Protein wntless homolog isoform X1 (WLS), Sus scrofa [A0A4X1U8B3]

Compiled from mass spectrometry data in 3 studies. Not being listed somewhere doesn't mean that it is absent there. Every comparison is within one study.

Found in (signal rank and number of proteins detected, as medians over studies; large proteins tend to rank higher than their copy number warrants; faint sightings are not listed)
- anterior pituitary cells  rank 2700 of 6400 (1 study)
- endometrium  rank 3100 of 5100 (1 study)
- pancreatic ductal organoids  rank 5100 of 8300 (1 study)